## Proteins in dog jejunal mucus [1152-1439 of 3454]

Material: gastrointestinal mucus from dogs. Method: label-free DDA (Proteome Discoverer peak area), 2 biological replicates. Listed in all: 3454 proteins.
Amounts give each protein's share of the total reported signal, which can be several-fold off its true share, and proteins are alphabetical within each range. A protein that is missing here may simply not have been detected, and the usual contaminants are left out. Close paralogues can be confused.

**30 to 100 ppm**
  A0A5F4C494 MICOS complex subunit
  A0A5F4CDF9 Uncharacterized protein
  A0A5F4CDJ7 Uncharacterized protein
  A0A5F4CXX4 Mitochondrial import inner membrane translocase subunit TIM23
  A0A5F4DA72 Uncharacterized protein
  AARS1 Alanyl-tRNA synthetase
  ABCD3 ATP binding cassette subfamily D member 3
  ABCG2 ATP binding cassette subfamily G member 2
  ACACB Acetyl-CoA carboxylase beta
  ACAD9 Acyl-CoA dehydrogenase family member 9
  ACLY ATP-citrate synthase
  ACOT9 Acyl-CoA thioesterase 9
  ACSS2 Acyl-CoA synthetase short chain family member 2
  ACY1 M20_dimer domain-containing protein
  ADH5 S-(hydroxymethyl)glutathione dehydrogenase
  ADK Adenosine kinase
  ADSS2 Adenylosuccinate synthetase
  AGK Acylglycerol kinase
  ANP32A Acidic leucine-rich nuclear phosphoprotein 32 family member A
  ANP32E Acidic nuclear phosphoprotein 32 family member E
  ANXA8L1 Annexin
  AP1M1 AP-1 complex subunit mu-1
  AP1M2 AP-1 complex subunit mu-2
  AP2M1 AP-2 complex subunit mu
  ARFIP1 ADP ribosylation factor interacting protein 1
  ARHGAP1 Cdc42 GTPase-activating protein
  ARHGAP17 Rho GTPase activating protein 17
  ARL6IP5 PRA1 family protein
  ARPC1A Actin-related protein 2/3 complex subunit
  ARRB1 Arrestin beta 1
  ATP5IF1 ATP synthase inhibitory factor subunit 1
  ATP6V1B2 Vacuolar proton pump subunit B
  AUH AU RNA binding methylglutaconyl-CoA hydratase
  BLVRA Biliverdin reductase A
  BOLA2B Uncharacterized protein
  BROX BRO1 domain and CAAX motif containing
  BZW1 Basic leucine zipper and W2 domains 1
  CA13 Carbonic anhydrase
  CAB39L Calcium binding protein 39 like
  CANT1 Uncharacterized protein
  CARD8 Uncharacterized protein
  CASP4 Uncharacterized protein
  CASQ1 Calsequestrin
  CCDC47 Coiled-coil domain containing 47
  CCDC56 Coiled-coil_56 domain-containing protein
  CDIPT CDP-diacylglycerol--inositol 3-phosphatidyltransferase
  CDS1 Phosphatidate cytidylyltransferase
  CEACAM18 Carcinoembryonic antigen related cell adhesion molecule 18
  CHORDC1 Cysteine and histidine rich domain containing 1
  CIAPIN1 Cytokine induced apoptosis inhibitor 1
  CISD2 CDGSH iron sulfur domain 2
  CLK1 Peptidyl-prolyl cis-trans isomerase
  CMAS Cytidine monophosphate N-acetylneuraminic acid synthetase
  CPNE6 Copine 6
  CPO Carboxypeptidase O
  CRK CRK proto-oncogene, adaptor protein
  CRYBG1 Crystallin beta-gamma domain containing 1
  CSE1L Chromosome segregation 1 like
  CTH Cystathionine gamma-lyase
  CTSA Carboxypeptidase
  CTTN Cortactin
  CUTA CutA divalent cation tolerance homolog
  CYFIP1 Cytoplasmic FMR1-interacting protein
  CYP27A1 Cytochrome P450 family 27 subfamily A member 1
  DCTN1 Dynactin subunit 1
  DEK DEK proto-oncogene
  DENND2D DENN domain containing 2D
  DERL1 Derlin
  DHFR DHFR domain-containing protein
  DHRS11 Dehydrogenase/reductase 11
  DHRS7 Dehydrogenase/reductase 7
  DLA MHC class II DR alpha chain
  DNM1L Dynamin 1 like
  DPM1 Dolichol-phosphate mannosyltransferase subunit 1
  DPP3 Dipeptidyl peptidase 3
  DYNC1LI1 Dynein cytoplasmic 1 light intermediate chain 1
  DYNLL2 Dynein light chain
  E2RN27 Uncharacterized protein
  ECH1 Enoyl-CoA hydratase 1
  EFTUD2 Elongation factor Tu GTP binding domain containing 2
  EIF3G Eukaryotic translation initiation factor 3 subunit G
  EIF4G3 Eukaryotic translation initiation factor 4 gamma 3
  EIF5B Eukaryotic translation initiation factor 5B
  ELOC Elongin C
  EPHX2 Epoxide hydrolase 2
  EPS8 Epidermal growth factor receptor pathway substrate 8
  ESPN Espin
  ETF1 Uncharacterized protein
  EVL Enah/Vasp-like
  F1PSZ1 Uncharacterized protein
  FAM120A Family with sequence similarity 120A
  FAM3C Family with sequence similarity 3 member C
  FAM98B Family with sequence similarity 98 member B
  FARP1 FERM, ARH/RhoGEF and pleckstrin domain protein 1
  FBL Fibrillarin
  FERMT3 Fermitin family member 3
  FIS1 Mitochondrial fission 1 protein
  FKBP3 Peptidylprolyl isomerase
  FMO5 Dimethylaniline monooxygenase
  GALM Aldose 1-epimerase
  GALNT2 Polypeptide N-acetylgalactosaminyltransferase
  GET3
  GHITM Growth hormone inducible transmembrane protein
  GMPPA GDP-mannose pyrophosphorylase A
  GNMT Glycine N-methyltransferase
  GNPDA2 Glucosamine-6-phosphate deaminase 2
  GPAT3 Glycerol-3-phosphate acyltransferase 3
  GPRC5D G protein-coupled receptor class C group 5 member D
  GSDMD Gasdermin D
  GSTM3 Glutathione S-transferase
  GZMA Granzyme A
  H1-0 H1 histone family member 0
  HACD3 Very-long-chain (3R)-3-hydroxyacyl-CoA dehydratase
  HARS1 Histidyl-tRNA synthetase
  HINT2 Histidine triad nucleotide binding protein 2
  HMGB3 High mobility group box 3
  HMGCS2 3-hydroxy-3-methylglutaryl coenzyme A synthase
  HP1BP3 Heterochromatin protein 1 binding protein 3
  HPRT1 Hypoxanthine phosphoribosyltransferase
  HSPH1 Heat shock protein family H (Hsp110) member 1
  HTATIP2 HIV-1 Tat interactive protein 2
  IDH3G Isocitrate dehydrogenase
  IGKC Immunoglobulin kappa constant
  IMPA1 Inositol-1-monophosphatase
  IPO5 Importin 5
  ISG15 ISG15 ubiquitin like modifier
  ISG20 Interferon stimulated exonuclease gene 20
  ISOC1 Isochorismatase domain containing 1
  ITGA3 Integrin subunit alpha 3
  ITPR3 Inositol 1,4,5-trisphosphate receptor type 3
  J9NTI9 40S ribosomal protein S27
  J9P975 Aminotran_1_2 domain-containing protein
  KHK Ketohexokinase
  KHSRP KH-type splicing regulatory protein
  KIF13B Kinesin family member 13B
  KRAS KRAS proto-oncogene, GTPase
  LACTB Lactamase beta
  LAD1 Ladinin 1
  LARS1 Leucyl-tRNA synthetase
  LGALS1 Uncharacterized protein
  LGMN Legumain
  LMNB2 Lamin B2
  LONP1 Lon protease homolog, mitochondrial
  LPGAT1 Lysophosphatidylglycerol acyltransferase 1
  LPXN Leupaxin
  LSM7 Sm domain-containing protein
  MAGOHB Uncharacterized protein
  MAN2B1 Alpha-mannosidase
  MAP2K2 Dual-specificity mitogen-activated protein kinase kinase 2
  MATR3 Uncharacterized protein
  MCU Calcium uniporter protein
  MIEN1 Migration and invasion enhancer 1
  MRPL24 Mitochondrial ribosomal protein L24
  MTCH2 Mitochondrial carrier 2
  NADSYN1 Glutamine-dependent NAD(+) synthetase
  NCKAP1 NCK associated protein 1
  NCOA5 Nuclear receptor coactivator 5
  ND5 NADH-ubiquinone oxidoreductase chain 5
  NDUFB3 NADH:ubiquinone oxidoreductase subunit B3
  NDUFB7 NADH:ubiquinone oxidoreductase subunit B7
  NDUFS6 NADH:ubiquinone oxidoreductase subunit S6
  NIPSNAP3B Nipsnap homolog 3B
  NMI N-myc and STAT interactor
  NMNAT1 Nicotinamide-nucleotide adenylyltransferase
  NOP58 NOP58 ribonucleoprotein
  NPTN Neuroplastin
  NSF Vesicle-fusing ATPase
  NSFL1C NSFL1 cofactor
  NUCB2 Nucleobindin 2
  NUDC Nuclear distribution C, dynein complex regulator
  NUTF2 NTF2 domain-containing protein
  OAS1 2'-5'-oligoadenylate synthetase 1
  OLA1 Obg-like ATPase 1
  OPA1 OPA1 mitochondrial dynamin like GTPase
  PACSIN2 Protein kinase C and casein kinase substrate in neurons 2
  PAFAH2 Platelet-activating factor acetylhydrolase
  PARVA Parvin alpha
  PCCA Propionyl-CoA carboxylase subunit alpha
  PCCB Propionyl-CoA carboxylase subunit beta
  PDCD5 Programmed cell death 5
  PFDN2 Prefoldin subunit 2
  PGM1 Phosphoglucomutase 1
  PITPNB Phosphatidylinositol transfer protein beta
  PKP3 Plakophilin 3
  PMM2 Phosphomannomutase
  POF1B POF1B actin binding protein
  PPA2 Uncharacterized protein
  PPIH Peptidyl-prolyl cis-trans isomerase
  PPM1B Protein phosphatase, Mg2+/Mn2+ dependent 1B
  PPM1G Protein phosphatase, Mg2+/Mn2+ dependent 1G
  PPP2R5D Serine/threonine-protein phosphatase 2A 56 kDa regulatory subunit
  PPP6R3 Protein phosphatase 6 regulatory subunit 3
  PRICKLE2 Prickle planar cell polarity protein 2
  PRKAR1A Protein kinase cAMP-dependent type I regulatory subunit alpha
  PRKCD Protein kinase C delta type
  PRMT1 Protein arginine methyltransferase 1
  PRPF19 Pre-mRNA processing factor 19
  PRPF40A Pre-mRNA processing factor 40 homolog A
  PRRC1 Proline rich coiled-coil 1
  PRSS2 Peptidase S1 domain-containing protein
  PSMA3 Proteasome subunit alpha type
  PSMB9 Proteasome subunit beta
  PSMC4 Proteasome 26S subunit, ATPase 4
  PSMC6 AAA domain-containing protein
  PSMD7 Proteasome 26S subunit, non-ATPase 7
  PTPN6 Tyrosine-protein phosphatase non-receptor type
  PUF60 Poly(U) binding splicing factor 60
  QARS1 Glutaminyl-tRNA synthetase
  RALA RAS like proto-oncogene A
  RALB RAS like proto-oncogene B
  RALY RRM domain-containing protein
  RCC1 Regulator of chromosome condensation 1
  RPL18A 60S ribosomal protein L18a
  RPL26 KOW domain-containing protein
  RPS5 Ribosomal protein S5
  RSU1 Ras suppressor protein 1
  RUVBL1 RuvB-like helicase
  RUVBL2 RuvB-like helicase
  SCAMP2 Secretory carrier-associated membrane protein
  SCCPDH Saccharopine dehydrogenase (putative)
  SCPEP1 Carboxypeptidase
  SEC23IP SEC23 interacting protein
  SEPTIN11 Septin 11
  SEPTIN6 Septin 6
  SEPTIN8 Septin 8
  SERBP1 SERPINE1 mRNA binding protein 1
  SF1 Splicing factor 1
  SF3A1 Splicing factor 3a subunit 1
  SF3B1 Splicing factor 3b subunit 1
  SF3B6 Splicing factor 3b subunit 6
  SH3GL1 SH3 domain containing GRB2 like 1, endophilin A2
  SHMT2 Serine hydroxymethyltransferase
  SLC25A11 Solute carrier family 25 member 11
  SLC25A20 Solute carrier family 25 member 20
  SLC2A2 Solute carrier family 2 member 2
  SLC5A4 Solute carrier family 5 member 4
  SLC7A3 PX domain-containing protein
  SMC3 Structural maintenance of chromosomes 3
  SMDT1 Single-pass membrane protein with aspartate rich tail 1
  SNRNP200 Small nuclear ribonucleoprotein U5 subunit 200
  SNRNP70 Small nuclear ribonucleoprotein U1 subunit 70
  SNRPD2 Small nuclear ribonucleoprotein Sm D2
  SNX2 Sorting nexin 2
  SNX3 Sorting nexin 3
  SNX9 Sorting nexin
  SOAT2 O-acyltransferase
  SPCS2 Signal peptidase complex subunit 2
  SPINT1 Serine peptidase inhibitor, Kunitz type 1
  SRI Sorcin
  SRP68 Signal recognition particle subunit SRP68
  SRRT Serrate, RNA effector molecule
  SSB Small RNA binding exonuclease protection factor La
  STK26 Serine/threonine kinase 26
  STOM Stomatin
  STOML2 Stomatin like 2
  STX12 Syntaxin 12
  SUGT1 SGT1 homolog, MIS12 kinetochore complex assembly cochaperone
  SYNE3 Spectrin repeat containing nuclear envelope family member 3
  TAP1 Uncharacterized protein
  TCP11L2 T-complex 11 like 2
  TFRC Transferrin receptor protein 1
  THOP1 Thimet oligopeptidase 1
  THRAP3 Thyroid hormone receptor associated protein 3
  TM9SF2 Transmembrane 9 superfamily member
  TMEM120A Transmembrane protein 120A
  TMEM132B Acetoacetyl-CoA synthetase
  TMX2 Thioredoxin related transmembrane protein 2
  TNPO1 Transportin 1
  TOLLIP Toll interacting protein
  TOMM22 Uncharacterized protein
  TPR Translocated promoter region, nuclear basket protein
  TRA2A Transformer 2 alpha homolog
  TREH Trehalase
  TSFM Elongation factor Ts, mitochondrial
  UBE2K Ubiquitin conjugating enzyme E2 K
  UBE2L6 Ubiquitin conjugating enzyme E2 L6
  UBE2V2 Ubiquitin conjugating enzyme E2 V2
  UBXN4 UBX domain protein 4
  UCHL3 Ubiquitin carboxyl-terminal hydrolase
  UGP2 UTP--glucose-1-phosphate uridylyltransferase
  USP7 Ubiquitin specific peptidase 7
  VAMP3 Vesicle associated membrane protein 3
  VARS1 Valyl-tRNA synthetase
  WASF2 Wiskott-Aldrich syndrome protein family member
  XPOT Exportin-T
  YARS1 Tyrosine--tRNA ligase
  YES1 Tyrosine-protein kinase
  ZNF326 Zinc finger protein 326